# Proteome of macroscopically normal human bladder wall biopsies from patients with non-muscle-invasive bladder cancer (1 to 326 of 4572)

Cold cup biopsies were taken during surgery from bladder surface that looked normal, on the side opposite a primary non-muscle-invasive bladder tumour, in patients with no earlier bladder cancer or bladder treatment. The bladder wall is made of a urothelial lining over a connective-tissue lamina propria and layers of smooth muscle (the detrusor). Proteins were measured by label-free LC-MS/MS.

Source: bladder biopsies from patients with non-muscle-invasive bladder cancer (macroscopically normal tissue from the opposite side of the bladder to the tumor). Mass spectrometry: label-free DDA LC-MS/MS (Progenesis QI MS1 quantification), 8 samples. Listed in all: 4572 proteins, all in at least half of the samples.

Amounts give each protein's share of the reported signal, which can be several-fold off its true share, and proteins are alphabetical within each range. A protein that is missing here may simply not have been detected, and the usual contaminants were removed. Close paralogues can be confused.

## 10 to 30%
gene,accession,protein
ACTA2,P62736,"Actin, aortic smooth muscle"
ALB,P02768,Albumin

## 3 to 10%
gene_name,accession,description
ACTB,P60709,"Actin, cytoplasmic 1"
HBA1,P69905,Hemoglobin subunit alpha
HBB,P68871,Hemoglobin subunit beta

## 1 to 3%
gene,accession,protein_name
CNN1,P51911,Calponin-1
DES,P17661,Desmin
FLNA,P21333,Filamin-A
IGHG1,P01857,Immunoglobulin heavy constant gamma 1
IGKC,P01834,Immunoglobulin kappa constant
TAGLN,Q01995,Transgelin

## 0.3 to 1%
gene,accession,protein_name
COL1A1,P02452,Collagen alpha-1(I) chain
COL1A2,P08123,Collagen alpha-2(I) chain
COL6A1,P12109,Collagen alpha-1(VI) chain
COL6A2,P12110,Collagen alpha-2(VI) chain
COL6A3,P12111,Collagen alpha-3(VI) chain
CSRP1/CSRP3,P21291,Cysteine and glycine-rich protein 1
DCN,P07585,Decorin
GAPDH,P04406,Glyceraldehyde-3-phosphate dehydrogenase
H2AC4,P04908,Histone H2A type 1-B/E
H2BC3,P33778,Histone H2B type 1-B
H4C1,P62805,Histone H4
HSPB1,P04792,Heat shock protein beta-1
IGHA1,P01876,Immunoglobulin heavy constant alpha 1
IGHG2,P01859,Immunoglobulin heavy constant gamma 2
IGHG3,P01860,Immunoglobulin heavy constant gamma 3
IGLC2,P0CG05,Ig lambda-2 chain C regions
IGLL5,B9A064,Immunoglobulin lambda-like polypeptide 5
LUM,P51884,Lumican
MYH11,P35749,Myosin-11
MYL12A,P19105,Myosin regulatory light chain 12A
MYL6/MYL1,P60660,Myosin light polypeptide 6
MYL9,P24844,Myosin regulatory light polypeptide 9
TF,P02787,Serotransferrin
TPI1,P60174,Triosephosphate isomerase
TPM1,P09493,Tropomyosin alpha-1 chain
TPM2,P07951,Tropomyosin beta chain
TUBA4B,Q9H853,Tubulin-like protein alpha-4B
TUBB4A/TUBB8,P04350,Tubulin beta-4A chain
VIM,P08670,Vimentin

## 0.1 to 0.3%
symbol,accession,name
ACTN1,P12814,Alpha-actinin-1
ALDOA,P04075,Fructose-bisphosphate aldolase A
ANXA2,P07355,Annexin A2
ANXA5,P08758,Annexin A5
AOC3,Q16853,Amine oxidase [copper-containing] 3
APCS,P02743,Serum amyloid P-component
APOA1,P02647,Apolipoprotein A-I
ATP5F1B,P06576,"ATP synthase F(1) complex subunit beta, mitochondrial"
BGN,P21810,Biglycan
CA1,P00915,Carbonic anhydrase 1
CALD1,Q05682,Caldesmon
CALM1,P62158,Calmodulin
CALR,P27797,Calreticulin
CAV1,Q03135,Caveolin-1
CAVIN1,Q6NZI2,Caveolae-associated protein 1
CFL1,P23528,Cofilin-1
CKB,P12277,Creatine kinase B-type
COL14A1,Q05707,Collagen alpha-1(XIV) chain
COL3A1,P02461,Collagen alpha-1(III) chain
EEF1A1,P68104,Elongation factor 1-alpha 1
EHD2,Q9NZN4,EH domain-containing protein 2
ENO1/ENO3,P06733,Alpha-enolase
FBLN1,P23142,Fibulin-1
FGB,P02675,Fibrinogen beta chain
FGG,P02679,Fibrinogen gamma chain
FHL1,Q13642,Four and a half LIM domains protein 1
FLNC,Q14315,Filamin-C
FN1,P02751,Fibronectin
GSN,P06396,Gelsolin
GSTP1,P09211,Glutathione S-transferase P
H2BC4,P62807,Histone H2B type 1-C/E/F/G/I
H3-4,Q16695,Histone H3.1t
HBD,P02042,Hemoglobin subunit delta
HP,P00738,Haptoglobin
HPX,P02790,Hemopexin
HSPA1A,P0DMV8,Heat shock 70 kDa protein 1A
HSPA1L,P34931,Heat shock 70 kDa protein 1-like
HSPB6,O14558,Heat shock protein beta-6
HSPG2,P98160,Basement membrane-specific heparan sulfate proteoglycan core protein
IGHG4,P01861,Immunoglobulin heavy constant gamma 4
KRT19,P08727,"Keratin, type I cytoskeletal 19"
LGALS1,P09382,Galectin-1
LMNA,P02545,Prelamin-A/C
MYL6B,P14649,Myosin light chain 6B
MYLK/MYLK4,Q15746,"Myosin light chain kinase, smooth muscle"
OGN,P20774,Mimecan
ORM1,P02763,Alpha-1-acid glycoprotein 1
PEBP1,P30086,Phosphatidylethanolamine-binding protein 1
PFN1,P07737,Profilin-1
PGK1,P00558,Phosphoglycerate kinase 1
PKM,P14618,Pyruvate kinase PKM
PPIA,P62937,Peptidyl-prolyl cis-trans isomerase A
PRDX1,Q06830,Peroxiredoxin-1
S100A9,P06702,Protein S100-A9
SERPINA1,P01009,Alpha-1-antitrypsin
ST14,Q9Y5Y6,Suppressor of tumorigenicity 14 protein
SYNM,O15061,Synemin
TGM2,P21980,Protein-glutamine gamma-glutamyltransferase 2
TKT/TKTL2,P29401,Transketolase
TLN1,Q9Y490,Talin-1
TMEM198,Q66K66,Transmembrane protein 198
TPSAB1,Q15661,Tryptase alpha/beta-1
TUBA1A,Q71U36,Tubulin alpha-1A chain
TUBB,P07437,Tubulin beta chain
TUBB2A,Q13885,Tubulin beta-2A chain
UBA52,P62987,Ubiquitin-ribosomal protein eL40 fusion protein
VCL,P18206,Vinculin
WDR1,O75083,WD repeat-containing protein 1
YWHAZ,P63104,14-3-3 protein zeta/delta

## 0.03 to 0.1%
gene_name,accession,protein_name
A2M,P01023,Alpha-2-macroglobulin
ACTN4,O43707,Alpha-actinin-4
ACTR3,P61158,Actin-related protein 3
ADGRE5,P48960,Adhesion G protein-coupled receptor E5
ADH1A,P07327,Alcohol dehydrogenase 1A
ADH1B,P00325,All-trans-retinol dehydrogenase [NAD(+)] ADH1B
ADH5,P11766,Alcohol dehydrogenase class-3
AHNAK,Q09666,Neuroblast differentiation-associated protein AHNAK
AHSG,P02765,Alpha-2-HS-glycoprotein
ALDOC,P09972,Fructose-bisphosphate aldolase C
AMBP,P02760,Protein AMBP
ANXA1,P04083,Annexin A1
ANXA6,P08133,Annexin A6
APOA2,P02652,Apolipoprotein A-II
APOH,P02749,Beta-2-glycoprotein 1
ARF3/ARL4D,P61204,ADP-ribosylation factor 3
ARHGAP1,Q07960,Rho GTPase-activating protein 1
ARHGDIA,P52565,Rho GDP-dissociation inhibitor 1
ARHGDIB,P52566,Rho GDP-dissociation inhibitor 2
ATP5F1A,P25705,"ATP synthase F(1) complex subunit alpha, mitochondrial"
BASP1,P80723,Brain acid soluble protein 1
BICDL2,A1A5D9,BICD family-like cargo adapter 2
BLVRB,P30043,Flavin reductase (NADPH)
C1QBP,Q07021,"Complement component 1 Q subcomponent-binding protein, mitochondrial"
C3,P01024,Complement C3
CANX,P27824,Calnexin
CAP1,Q01518,Adenylyl cyclase-associated protein 1
CAPN1,P07384,Calpain-1 catalytic subunit
CAPZA1,P52907,F-actin-capping protein subunit alpha-1
CAVIN2,O95810,Caveolae-associated protein 2
CBR1,P16152,Carbonyl reductase [NADPH] 1
CD81,P60033,CD81 antigen
CLIC1,O00299,Chloride intracellular channel protein 1
CLIC4,Q9Y696,Chloride intracellular channel protein 4
CLTC/CLTCL1,Q00610,Clathrin heavy chain 1
CLU,P10909,Clusterin
COL18A1,P39060,Collagen alpha-1(XVIII) chain
COMT,P21964,Catechol O-methyltransferase
CORO1C,Q9ULV4,Coronin-1C
CP,P00450,Ceruloplasmin
CRIP2,P52943,Cysteine-rich protein 2
CSTB,P04080,Cystatin-B
CTSD,P07339,Cathepsin D
CYB5R3,P00387,NADH-cytochrome b5 reductase 3
DDX39A,O00148,ATP-dependent RNA helicase DDX39A
DHRS2,Q13268,"Dehydrogenase/reductase SDR family member 2, mitochondrial"
DPT,Q07507,Dermatopontin
DPYSL2,Q16555,Dihydropyrimidinase-related protein 2
DPYSL3,Q14195,Dihydropyrimidinase-related protein 3
DSTN,P60981,Destrin
EEF2,P13639,Elongation factor 2
EMILIN1,Q9Y6C2,EMILIN-1
ERMP1,Q7Z2K6,Endoplasmic reticulum metallopeptidase 1
EZR/CROCC,P15311,Ezrin
FABP5,Q01469,Fatty acid-binding protein 5
FBN1,P35555,Fibrillin-1
FERMT2,Q96AC1,Fermitin family homolog 2
FGA/FAM171B,P02671,Fibrinogen alpha chain
FLNB,O75369,Filamin-B
GANAB,Q14697,Neutral alpha-glucosidase AB
GC,P02774,Vitamin D-binding protein
GDI1,P31150,Rab GDP dissociation inhibitor alpha
GNB2,P62879,Guanine nucleotide-binding protein G(I)/G(S)/G(T) subunit beta-2
GPI,P06744,Glucose-6-phosphate isomerase
GSPT1/GSPT2,P15170,Eukaryotic peptide chain release factor GTP-binding subunit ERF3A
H1-1,Q02539,Histone H1.1
H1-2,P16403,Histone H1.2
H3C1,P68431,Histone H3.1
HADHA,P40939,"Trifunctional enzyme subunit alpha, mitochondrial"
HLA-A,P04439,"HLA class I histocompatibility antigen, A alpha chain"
HNRNPA1L2,Q32P51,Heterogeneous nuclear ribonucleoprotein A1-like 2
HNRNPA2B1,P22626,Heterogeneous nuclear ribonucleoproteins A2/B1
HNRNPK,P61978,Heterogeneous nuclear ribonucleoprotein K
HNRNPU,Q00839,Heterogeneous nuclear ribonucleoprotein U
HSP90AA1,P07900,Heat shock protein HSP 90-alpha
HSP90AB1,P08238,Heat shock protein HSP 90-beta
HSP90AB2P,Q58FF8,Putative heat shock protein HSP 90-beta 2
HSP90B1,P14625,Endoplasmin
HSPA2,P54652,Heat shock-related 70 kDa protein 2
HSPA5/UTS2,P11021,Endoplasmic reticulum chaperone BiP
HSPA7,P48741,Putative heat shock 70 kDa protein 7
HSPA8,P11142,Heat shock cognate 71 kDa protein
HSPA9,P38646,"Stress-70 protein, mitochondrial"
HSPD1,P10809,"60 kDa heat shock protein, mitochondrial"
IDH1,O75874,Isocitrate dehydrogenase [NADP] cytoplasmic
IGHA2,P01877,Immunoglobulin heavy constant alpha 2
IGHM,P01871,Immunoglobulin heavy constant mu
IGHV3-13,P01766,Immunoglobulin heavy variable 3-13
IGHV3-23,P01764,Immunoglobulin heavy variable 3-23
IGKV1-17,P01599,Immunoglobulin kappa variable 1-17
IGKV3-20,P01619,Immunoglobulin kappa variable 3-20
IQGAP1,P46940,Ras GTPase-activating-like protein IQGAP1
ITGA5,P08648,Integrin alpha-5
ITGB1,P05556,Integrin beta-1
KRT18/OTOA,P05783,"Keratin, type I cytoskeletal 18"
KRT7,P08729,"Keratin, type II cytoskeletal 7"
KRT8,P05787,"Keratin, type II cytoskeletal 8"
LAMA4,Q16363,Laminin subunit alpha-4
LAMB2/LAMB4,P55268,Laminin subunit beta-2
LAMC1,P11047,Laminin subunit gamma-1
LCP1,P13796,Plastin-2
LDHA/LDHAL6B,P00338,L-lactate dehydrogenase A chain
LDHB,P07195,L-lactate dehydrogenase B chain
LPP,Q93052,Lipoma-preferred partner
LYZ,P61626,Lysozyme C
MDH1,P40925,"Malate dehydrogenase, cytoplasmic"
MDH2,P40926,"Malate dehydrogenase, mitochondrial"
MIF,P14174,Macrophage migration inhibitory factor
MSN,P26038,Moesin
MYH10,P35580,Myosin-10
MYH9,P35579,Myosin-9
MYO1C,O00159,Unconventional myosin-Ic
NDUFS1,P28331,"NADH-ubiquinone oxidoreductase 75 kDa subunit, mitochondrial"
NID1,P14543,Nidogen-1
NID2/LRP8,Q14112,Nidogen-2
NPM1,P06748,Nucleophosmin
ORM2,P19652,Alpha-1-acid glycoprotein 2
P4HB,P07237,Protein disulfide-isomerase
PALLD,Q8WX93,Palladin
PARK7,Q99497,Parkinson disease protein 7
PARVA/MAP2K7,Q9NVD7,Alpha-parvin
PCBP1,Q15365,Poly(rC)-binding protein 1
PDIA3,P30101,Protein disulfide-isomerase A3
PDLIM7,Q9NR12,PDZ and LIM domain protein 7
PGAM1,P18669,Phosphoglycerate mutase 1
PGAM2,P15259,Phosphoglycerate mutase 2
PGM5,Q15124,Phosphoglucomutase-like protein 5
PLEC,Q15149,Plectin
PPIB,P23284,Peptidyl-prolyl cis-trans isomerase B
PPL,O60437,Periplakin
PRDX2,P32119,Peroxiredoxin-2
PRDX3,P30048,"Thioredoxin-dependent peroxide reductase, mitochondrial"
PRDX5,P30044,"Peroxiredoxin-5, mitochondrial"
PRDX6,P30041,Peroxiredoxin-6
PRELP,P51888,Prolargin
PSAP,P07602,Prosaposin
PTGS1,P23219,Prostaglandin G/H synthase 1
RAP1A,P62834,Ras-related protein Rap-1A
RAP2A,P10114,Ras-related protein Rap-2a
RNH1,P13489,Ribonuclease inhibitor
RPLP1,P05386,Large ribosomal subunit protein P1
RPLP2,P05387,Large ribosomal subunit protein P2
RPSA,P08865,Small ribosomal subunit protein uS2
RSU1,Q15404,Ras suppressor protein 1
RTN4,Q9NQC3,Reticulon-4
S100A10,P60903,Protein S100-A10
S100A11,P31949,Protein S100-A11
S100A6,P06703,Protein S100-A6
S100A8,P05109,Protein S100-A8
S100P,P25815,Protein S100-P
SELENBP1,Q13228,Methanethiol oxidase
SEPTIN2,Q15019,Septin-2
SERPINA3,P01011,Alpha-1-antichymotrypsin
SERPINC1,P01008,Antithrombin-III
SH3BGRL,O75368,Adapter SH3BGRL
SLC25A5,P05141,ADP/ATP translocase 2
SMTN,P53814,Smoothelin
SORBS1,Q9BX66,Sorbin and SH3 domain-containing protein 1
ST13,P50502,Hsc70-interacting protein
SYNPO2,Q9UMS6,Synaptopodin-2
SYPL1,Q16563,Synaptophysin-like protein 1
TAGLN2,P37802,Transgelin-2
TALDO1,P37837,Transaldolase
TGFB1I1,O43294,Transforming growth factor beta-1-induced transcript 1 protein
TGFBI,Q15582,Transforming growth factor-beta-induced protein ig-h3
TNS1,Q9HBL0,Tensin-1
TPM4,P67936,Tropomyosin alpha-4 chain
TTR,P02766,Transthyretin
TUBA1B,P68363,Tubulin alpha-1B chain
TXN,P10599,Thioredoxin
UQCRC1,P31930,"Cytochrome b-c1 complex subunit 1, mitochondrial"
VAT1,Q99536,Synaptic vesicle membrane protein VAT-1 homolog
VCP/KATNAL2,P55072,Transitional endoplasmic reticulum ATPase
VDAC2,P45880,Non-selective voltage-gated ion channel VDAC2
VTN,P04004,Vitronectin
XRCC5,P13010,X-ray repair cross-complementing protein 5
YWHAB,P31946,14-3-3 protein beta/alpha
YWHAE,P62258,14-3-3 protein epsilon
YWHAQ,P27348,14-3-3 protein theta
ZYX,Q15942,Zyxin

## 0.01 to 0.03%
gene_name,accession,name
A1BG,P04217,Alpha-1B-glycoprotein
AKR1C1/AKR1D1,Q04828,Aldo-keto reductase family 1 member C1
APOD,P05090,Apolipoprotein D
B2M,P61769,Beta-2-microglobulin
C4A,P0C0L4,Complement C4-A
CAPNS1,P04632,Calpain small subunit 1
CAPZA2,P47755,F-actin-capping protein subunit alpha-2
CD59,P13987,CD59 glycoprotein
CD9,P21926,CD9 antigen
CFB,P00751,Complement factor B
CNDP2,Q96KP4,Cytosolic non-specific dipeptidase
COL4A2,P08572,Collagen alpha-2(IV) chain
CTSG,P08311,Cathepsin G
EIF5A,P63241,Eukaryotic translation initiation factor 5A-1
ESD,P10768,S-formylglutathione hydrolase
F13A1,P00488,Coagulation factor XIII A chain
GDI2,P50395,Rab GDP dissociation inhibitor beta
GNAI2,P04899,Guanine nucleotide-binding protein G(i) subunit alpha-2
GNB1,P62873,Guanine nucleotide-binding protein G(I)/G(S)/G(T) subunit beta-1
GSDMD,P57764,Gasdermin-D
GSTM3,P21266,Glutathione S-transferase Mu 3
KNG1,P01042,Kininogen-1
LMOD1,P29536,Leiomodin-1
MACROH2A1,O75367,Core histone macro-H2A.1
MARCKS,P29966,Myristoylated alanine-rich C-kinase substrate
NCL,P19338,Nucleolin
PDLIM1,O00151,PDZ and LIM domain protein 1
PYGB,P11216,"Glycogen phosphorylase, brain form"
RAC1,P63000,Ras-related C3 botulinum toxin substrate 1
SBSPON,Q8IVN8,Somatomedin-B and thrombospondin type-1 domain-containing protein
SLC25A3,Q00325,Solute carrier family 25 member 3
SNCG,O76070,Gamma-synuclein
SOD3,P08294,Extracellular superoxide dismutase [Cu-Zn]
TUBAL3,A6NHL2,Tubulin alpha chain-like 3
TUBB6,Q9BUF5,Tubulin beta-6 chain
UBA1,P22314,Ubiquitin-like modifier-activating enzyme 1
VDAC1,P21796,Non-selective voltage-gated ion channel VDAC1

Smooth muscle contractile proteins lead the list: smooth muscle actin, desmin, transgelin, calponin-1, myosin-11 and regulatory myosin light chains, together with collagens I and VI, lumican and decorin from the connective tissue. Albumin, haemoglobin, transferrin, hemopexin and immunoglobulins are also prominent, which reflects blood and plasma held in the biopsies. The tissue comes from cancer-bearing bladders, so it may not match bladder from healthy people.